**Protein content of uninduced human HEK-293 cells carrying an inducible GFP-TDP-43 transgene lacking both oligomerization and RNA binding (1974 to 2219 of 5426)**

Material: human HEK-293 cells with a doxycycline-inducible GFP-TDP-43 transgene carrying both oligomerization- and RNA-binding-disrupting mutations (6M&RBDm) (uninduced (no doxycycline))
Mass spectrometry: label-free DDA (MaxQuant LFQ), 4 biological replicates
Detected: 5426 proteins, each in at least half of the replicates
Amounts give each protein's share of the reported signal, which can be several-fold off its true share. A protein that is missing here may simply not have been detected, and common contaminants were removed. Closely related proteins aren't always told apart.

rank,gene,accession,protein_name,amount (ppm)
1974,DDRGK1,Q96HY6,DDRGK domain-containing protein 1,54
1975,EIF2D,P41214,Eukaryotic translation initiation factor 2D,54
1976,LEMD3,Q9Y2U8,Inner nuclear membrane protein Man1,54
1977,CPSF3,Q9UKF6,Cleavage and polyadenylation specificity factor subunit 3,54
1978,EXOSC4,Q9NPD3,Exosome complex component RRP41,54
1979,ANXA1,P04083,Annexin A1,54
1980,ILKAP,Q9H0C8,Integrin-linked kinase-associated serine/threonine phosphatase 2C,54
1981,RBM15,Q96T37,RNA-binding protein 15,54
1982,NDUFV2,P19404,"NADH dehydrogenase [ubiquinone] flavoprotein 2, mitochondrial",54
1983,MSI2,Q96DH6,RNA-binding protein Musashi homolog 2,53
1984,PEX19,P40855,Peroxisomal biogenesis factor 19,53
1985,POLE3,Q9NRF9,DNA polymerase epsilon subunit 3,53
1986,GSK3A,P49840,Glycogen synthase kinase-3 alpha,53
1987,CHMP4A,Q9BY43,Charged multivesicular body protein 4a,53
1988,NUP35,Q8NFH5,Nucleoporin NUP35,53
1989,DHCR24,Q15392,Delta(24)-sterol reductase,53
1990,NCAM1,P13591,Neural cell adhesion molecule 1,53
1991,TXN2,Q99757,"Thioredoxin, mitochondrial",53
1992,USP11,P51784,Ubiquitin carboxyl-terminal hydrolase 11,53
1993,RPS27L,Q71UM5,Ribosomal protein eS27-like,53
1994,HBS1L,Q9Y450,HBS1-like protein,53
1995,UBR7,Q8N806,Putative E3 ubiquitin-protein ligase UBR7,53
1996,HNRNPH2,P55795,Heterogeneous nuclear ribonucleoprotein H2,53
1997,RBBP9,O75884,Serine hydrolase RBBP9,53
1998,RCL1,Q9Y2P8,RNA 3'-terminal phosphate cyclase-like protein,53
1999,PPP1R8,Q12972,Nuclear inhibitor of protein phosphatase 1,53
2000,UFC1,Q9Y3C8,Ubiquitin-fold modifier-conjugating enzyme 1,53
2001,TP53,P04637,Cellular tumor antigen p53,53
2002,RRP8,O43159,Ribosomal RNA-processing protein 8,52
2003,AAAS,Q9NRG9,Aladin,52
2004,CLPP,Q16740,"ATP-dependent Clp protease proteolytic subunit, mitochondrial",52
2005,PC,P11498,"Pyruvate carboxylase, mitochondrial",52
2006,IRF2BP1,Q8IU81,Interferon regulatory factor 2-binding protein 1,52
2007,SNX5,Q9Y5X3,Sorting nexin-5,52
2008,BICD2,Q8TD16,Protein bicaudal D homolog 2,52
2009,PTRH2,Q9Y3E5,"Peptidyl-tRNA hydrolase 2, mitochondrial",52
2010,GPSM1,Q86YR5,G-protein-signaling modulator 1,52
2011,PAK4,O96013,Serine/threonine-protein kinase PAK 4,52
2012,SEC24D,O94855,Protein transport protein Sec24D,52
2013,LRBA,P50851,Lipopolysaccharide-responsive and beige-like anchor protein,52
2014,MAZ,P56270,Myc-associated zinc finger protein,52
2015,LYN,P07948,Tyrosine-protein kinase Lyn,52
2016,CDK6,Q00534,Cyclin-dependent kinase 6,52
2017,ARHGEF2,Q92974,Rho guanine nucleotide exchange factor 2,52
2018,CLASP2,O75122,CLIP-associating protein 2,52
2019,MRPS18B,Q9Y676,Small ribosomal subunit protein mS40,52
2020,POGZ,Q7Z3K3,Pogo transposable element with ZNF domain,52
2021,ATXN2,Q99700,Ataxin-2,52
2022,BPTF,Q12830,Nucleosome-remodeling factor subunit BPTF,52
2023,NDUFS6,O75380,"NADH dehydrogenase [ubiquinone] iron-sulfur protein 6, mitochondrial",52
2024,ABI1,Q8IZP0,Abl interactor 1,52
2025,DNAJB6,O75190,DnaJ homolog subfamily B member 6,52
2026,ADPGK,Q9BRR6,ADP-dependent glucokinase,52
2027,CISD1,Q9NZ45,CDGSH iron-sulfur domain-containing protein 1,52
2028,UPF3B,Q9BZI7,Regulator of nonsense transcripts 3B,52
2029,SMAP,O00193,Small acidic protein,51
2030,MTPAP,Q9NVV4,"Poly(A) RNA polymerase, mitochondrial",51
2031,REPS1,Q96D71,RalBP1-associated Eps domain-containing protein 1,51
2032,TOPBP1,Q92547,DNA topoisomerase 2-binding protein 1,51
2033,PRRC2B,Q5JSZ5,Protein PRRC2B,51
2034,GLMN,Q92990,Glomulin,51
2035,NCLN,Q969V3,BOS complex subunit NCLN,51
2036,CDC27,P30260,Cell division cycle protein 27 homolog,51
2037,PMM2,O15305,Phosphomannomutase 2,51
2038,SACM1L,Q9NTJ5,Phosphatidylinositol-3-phosphatase SAC1,51
2039,PDCD2L,Q9BRP1,Programmed cell death protein 2-like,51
2040,MOGS,Q13724,Mannosyl-oligosaccharide glucosidase,51
2041,HIBADH,P31937,"3-hydroxyisobutyrate dehydrogenase, mitochondrial",51
2042,CDK12,Q9NYV4,Cyclin-dependent kinase 12,51
2043,SRGAP2,O75044,SLIT-ROBO Rho GTPase-activating protein 2,51
2044,NIP7,Q9Y221,60S ribosome subunit biogenesis protein NIP7 homolog,51
2045,ZNF622,Q969S3,Cytoplasmic 60S subunit biogenesis factor ZNF622,51
2046,CFAP298,P57076,Cilia- and flagella-associated protein 298,51
2047,CKAP2,Q8WWK9,Cytoskeleton-associated protein 2,51
2048,DHX37,Q8IY37,Probable ATP-dependent RNA helicase DHX37,51
2049,POLD1,P28340,DNA polymerase delta catalytic subunit,51
2050,GGT3P/GGT2P/GGT1,A6NGU5,Putative glutathione hydrolase 3 proenzyme,51
2051,RPRD2,Q5VT52,Regulation of nuclear pre-mRNA domain-containing protein 2,50
2052,AK6,Q9Y3D8,Adenylate kinase isoenzyme 6,50
2053,NUP88,Q99567,Nuclear pore complex protein Nup88,50
2054,NSA2,O95478,Ribosome biogenesis protein NSA2 homolog,50
2055,MAP1LC3B/MAP1LC3B2/MAP1LC3A,Q9GZQ8,Microtubule-associated protein 1 light chain 3 beta,50
2056,GEMIN6,Q8WXD5,Gem-associated protein 6,50
2057,PRP4K,Q13523,Serine/threonine-protein kinase PRP4 homolog,50
2058,ANKLE2,Q86XL3,Ankyrin repeat and LEM domain-containing protein 2,50
2059,AP2M1,Q96CW1,AP-2 complex subunit mu,50
2060,CAMK1,Q14012,Calcium/calmodulin-dependent protein kinase type 1,50
2061,IBA57,Q5T440,"Iron-sulfur cluster assembly factor IBA57, mitochondrial",50
2062,PPP1R2/PPP1R2B,P41236,Protein phosphatase inhibitor 2,50
2063,MYH14,Q7Z406,Myosin-14,50
2064,AAR2,Q9Y312,Protein AAR2 homolog,50
2065,SNRPF,P62306,Small nuclear ribonucleoprotein F,50
2066,GTF2F1,P35269,General transcription factor IIF subunit 1,50
2067,ELOA,Q14241,Elongin-A,50
2068,WASHC2A/WASHC2C,Q641Q2,WASH complex subunit 2A,50
2069,PQBP1,O60828,Polyglutamine-binding protein 1,50
2070,DLGAP5,Q15398,Disks large-associated protein 5,50
2071,ALKBH5,Q6P6C2,RNA demethylase ALKBH5,49
2072,SUCLA2,Q9P2R7,"Succinate--CoA ligase [ADP-forming] subunit beta, mitochondrial",49
2073,CKS2,P33552,Cyclin-dependent kinases regulatory subunit 2,49
2074,PEG10,Q86TG7,Retrotransposon-derived protein PEG10,49
2075,VTA1,Q9NP79,Vacuolar protein sorting-associated protein VTA1 homolog,49
2076,RAVER1,Q8IY67,Ribonucleoprotein PTB-binding 1,49
2077,MRPL43,Q8N983,Large ribosomal subunit protein mL43,49
2078,NDUFB10,O96000,NADH dehydrogenase [ubiquinone] 1 beta subcomplex subunit 10,49
2079,PAXBP1,Q9Y5B6,PAX3- and PAX7-binding protein 1,49
2080,YTHDF3,Q7Z739,YTH domain-containing family protein 3,49
2081,POLE,Q07864,DNA polymerase epsilon catalytic subunit A,49
2082,CLASP1,Q7Z460,CLIP-associating protein 1,49
2083,SPAG5,Q96R06,Sperm-associated antigen 5,49
2084,INF2,Q27J81,Inverted formin-2,48
2085,CDC42BPA,Q5VT25,Serine/threonine-protein kinase MRCK alpha,48
2086,GTF3C4,Q9UKN8,General transcription factor 3C polypeptide 4,48
2087,POFUT1,Q9H488,GDP-fucose protein O-fucosyltransferase 1,48
2088,BNIP1,Q12981,Vesicle transport protein SEC20,48
2089,MRPL47,Q9HD33,Large ribosomal subunit protein uL29m,48
2090,PAIP2,Q9BPZ3,Polyadenylate-binding protein-interacting protein 2,48
2091,ZMYM4,Q5VZL5,Zinc finger MYM-type protein 4,48
2092,LYPLA1,O75608,Acyl-protein thioesterase 1,48
2093,PI4K2A,Q9BTU6,Phosphatidylinositol 4-kinase type 2-alpha,48
2094,SCARB2,Q14108,Lysosome membrane protein 2,48
2095,POR,P16435,NADPH--cytochrome P450 reductase,48
2096,MRPS15,P82914,Small ribosomal subunit protein uS15m,48
2097,UBL4A,P11441,Ubiquitin-like protein 4A,48
2098,PPP2R5D,Q14738,Serine/threonine-protein phosphatase 2A 56 kDa regulatory subunit delta isoform,48
2099,RRP9,O43818,U3 small nucleolar RNA-interacting protein 2,48
2100,WASL,O00401,Actin nucleation-promoting factor WASL,48
2101,TIMM9,Q9Y5J7,Mitochondrial import inner membrane translocase subunit Tim9,48
2102,PPIE,Q9UNP9,Peptidyl-prolyl cis-trans isomerase E,48
2103,DNAJC3,Q13217,DnaJ homolog subfamily C member 3,48
2104,POLR3A,O14802,DNA-directed RNA polymerase III subunit RPC1,48
2105,GSTK1,Q9Y2Q3,Glutathione S-transferase kappa 1,48
2106,VIRMA,Q69YN4,Protein virilizer homolog,48
2107,EXOSC7,Q15024,Exosome complex component RRP42,48
2108,TMEM205,Q6UW68,Transmembrane protein 205,48
2109,GSPT2,Q8IYD1,Eukaryotic peptide chain release factor GTP-binding subunit ERF3B,48
2110,POGLUT2,Q6UW63,Protein O-glucosyltransferase 2,48
2111,JMJD6,Q6NYC1,Bifunctional arginine demethylase and lysyl-hydroxylase JMJD6,48
2112,NDUFC2,O95298,NADH dehydrogenase [ubiquinone] 1 subunit C2,48
2113,CHMP5,Q9NZZ3,Charged multivesicular body protein 5,48
2114,EXOC8,Q8IYI6,Exocyst complex component 8,48
2115,ASS1,P00966,Argininosuccinate synthase,48
2116,ANAPC7,Q9UJX3,Anaphase-promoting complex subunit 7,48
2117,NDUFA9,Q16795,"NADH dehydrogenase [ubiquinone] 1 alpha subcomplex subunit 9, mitochondrial",47
2118,GOLGA5,Q8TBA6,Golgin subfamily A member 5,47
2119,ADD3,Q9UEY8,Gamma-adducin,47
2120,DOCK7,Q96N67,Dedicator of cytokinesis protein 7,47
2121,ADPRS,Q9NX46,ADP-ribosylhydrolase ARH3,47
2122,FECH,P22830,"Ferrochelatase, mitochondrial",47
2123,UBA5,Q9GZZ9,Ubiquitin-like modifier-activating enzyme 5,47
2124,SEC23A,Q15436,Protein transport protein Sec23A,47
2125,SNX12,Q9UMY4,Sorting nexin-12,47
2126,SNX27,Q96L92,Sorting nexin-27,47
2127,FTL,P02792,Ferritin light chain,47
2128,LANCL1,O43813,Glutathione S-transferase LANCL1,47
2129,LYPLA2,O95372,Acyl-protein thioesterase 2,47
2130,LCLAT1,Q6UWP7,Lysocardiolipin acyltransferase 1,47
2131,PKP2,Q99959,Plakophilin-2,47
2132,ACADVL,P49748,"Very long-chain specific acyl-CoA dehydrogenase, mitochondrial",47
2133,THOC5,Q13769,THO complex subunit 5,47
2134,CD59,P13987,CD59 glycoprotein,47
2135,PPIH,O43447,Peptidyl-prolyl cis-trans isomerase H,47
2136,NFS1,Q9Y697,Cysteine desulfurase,47
2137,ASCC3,Q8N3C0,Activating signal cointegrator 1 complex subunit 3,47
2138,CNN2,Q99439,Calponin-2,47
2139,PRKAB1,Q9Y478,5'-AMP-activated protein kinase subunit beta-1,47
2140,KNSTRN,Q9Y448,Small kinetochore-associated protein,47
2141,HAGH,Q16775,"Hydroxyacylglutathione hydrolase, mitochondrial",47
2142,PAWR,Q96IZ0,PRKC apoptosis WT1 regulator protein,47
2143,BTAF1,O14981,TATA-binding protein-associated factor 172,47
2144,RTF2,Q9BY42,Replication termination factor 2,47
2145,GLRX5,Q86SX6,"Glutaredoxin-related protein 5, mitochondrial",47
2146,CDK4,P11802,Cyclin-dependent kinase 4,47
2147,PPWD1,Q96BP3,Peptidylprolyl isomerase domain and WD repeat-containing protein 1,47
2148,ECHDC1,Q9NTX5,Ethylmalonyl-CoA decarboxylase,47
2149,PAIP1,Q9H074,Polyadenylate-binding protein-interacting protein 1,46
2150,BAIAP2L1,Q9UHR4,BAR/IMD domain-containing adapter protein 2-like 1,46
2151,RNF126,Q9BV68,E3 ubiquitin-protein ligase RNF126,46
2152,CARM1,Q86X55,Histone-arginine methyltransferase CARM1,46
2153,ARPC4,P59998,Actin-related protein 2/3 complex subunit 4,46
2154,CCDC71L,Q8N9Z2,Coiled-coil domain-containing protein 71L,46
2155,MRPL49,Q13405,Large ribosomal subunit protein mL49,46
2156,BRD2,P25440,Bromodomain-containing protein 2,46
2157,CAMK2D,Q13557,Calcium/calmodulin-dependent protein kinase type II subunit delta,46
2158,HOOK1,Q9UJC3,Protein Hook homolog 1,46
2159,NTPCR,Q9BSD7,Cancer-related nucleoside-triphosphatase,46
2160,PTGES2,Q9H7Z7,Prostaglandin E synthase 2,46
2161,SERPINB6,P35237,Serpin B6,46
2162,DHCR7,Q9UBM7,7-dehydrocholesterol reductase,46
2163,SNRPE,P62304,Small nuclear ribonucleoprotein E,46
2164,EIF2AK4,Q9P2K8,eIF-2-alpha kinase GCN2,46
2165,NDUFV1,P49821,"NADH dehydrogenase [ubiquinone] flavoprotein 1, mitochondrial",46
2166,YRDC,Q86U90,Threonylcarbamoyl-AMP synthase,46
2167,PALS2,Q9NZW5,Protein PALS2,46
2168,DUSP3,P51452,Dual specificity protein phosphatase 3,46
2169,GRAMD1A,Q96CP6,Protein Aster-A,46
2170,UBE2G2,P60604,Ubiquitin-conjugating enzyme E2 G2,46
2171,LLGL1,Q15334,Lethal(2) giant larvae protein homolog 1,46
2172,VAMP8,Q9BV40,Vesicle-associated membrane protein 8,46
2173,BROX,Q5VW32,BRO1 domain-containing protein BROX,46
2174,TRIP6,Q15654,Thyroid receptor-interacting protein 6,46
2175,STAMBP,O95630,STAM-binding protein,46
2176,RSF1,Q96T23,Remodeling and spacing factor 1,46
2177,CORO7,P57737,Coronin-7,46
2178,ANAPC5,Q9UJX4,Anaphase-promoting complex subunit 5,46
2179,IMPA1,P29218,Inositol monophosphatase 1,46
2180,MRPS17,Q9Y2R5,Small ribosomal subunit protein uS17m,46
2181,CARS2,Q9HA77,"Probable cysteine--tRNA ligase, mitochondrial",46
2182,MTX1,Q13505,Metaxin-1,46
2183,LYRM7,Q5U5X0,Complex III assembly factor LYRM7,46
2184,CPSF1,Q10570,Cleavage and polyadenylation specificity factor subunit 1,45
2185,GABPA,Q06546,GA-binding protein alpha chain,45
2186,NELFA,Q9H3P2,Negative elongation factor A,45
2187,KIF20B,Q96Q89,Kinesin-like protein KIF20B,45
2188,GTPBP10,A4D1E9,GTP-binding protein 10,45
2189,STRN,O43815,Striatin,45
2190,SLC27A4,Q6P1M0,Long-chain fatty acid transport protein 4,45
2191,MRPL17,Q9NRX2,Large ribosomal subunit protein bL17m,45
2192,LEO1,Q8WVC0,RNA polymerase-associated protein LEO1,45
2193,STX18,Q9P2W9,Syntaxin-18,45
2194,METTL2B,Q6P1Q9,tRNA N(3)-cytidine methyltransferase METTL2B,45
2195,DCTN4,Q9UJW0,Dynactin subunit 4,45
2196,ZMYM2,Q9UBW7,Zinc finger MYM-type protein 2,45
2197,CDK5RAP3,Q96JB5,CDK5 regulatory subunit-associated protein 3,45
2198,MYEF2,Q9P2K5,Myelin expression factor 2,45
2199,CUL4A,Q13619,Cullin-4A,45
2200,RAB6A,P20340,Ras-related protein Rab-6A,45
2201,GLYR1,Q49A26,Cytokine-like nuclear factor N-PAC,45
2202,TRIP12,Q14669,E3 ubiquitin-protein ligase TRIP12,45
2203,TRUB1,Q8WWH5,Pseudouridylate synthase TRUB1,45
2204,PPP1R7,Q15435,Protein phosphatase 1 regulatory subunit 7,45
2205,ZC3H18,Q86VM9,Zinc finger CCCH domain-containing protein 18,45
2206,PELP1,Q8IZL8,"Proline-, glutamic acid- and leucine-rich protein 1",45
2207,MRPL41,Q8IXM3,Large ribosomal subunit protein mL41,45
2208,MRPS9,P82933,Small ribosomal subunit protein uS9m,45
2209,PCYT1A,P49585,Choline-phosphate cytidylyltransferase A,45
2210,ZNF428,Q96B54,Zinc finger protein 428,45
2211,INCENP,Q9NQS7,Inner centromere protein,45
2212,CIAO2B,Q9Y3D0,Cytosolic iron-sulfur assembly component 2B,45
2213,SDE2,Q6IQ49,Splicing regulator SDE2,45
2214,HAUS6,Q7Z4H7,HAUS augmin-like complex subunit 6,45
2215,MRPS6,P82932,Small ribosomal subunit protein bS6m,44
2216,PLPBP,O94903,Pyridoxal phosphate homeostasis protein,44
2217,VPS4B,O75351,Vacuolar protein sorting-associated protein 4B,44
2218,RTN4,Q9NQC3,Reticulon-4,44
2219,USP16,Q9Y5T5,Ubiquitin carboxyl-terminal hydrolase 16,44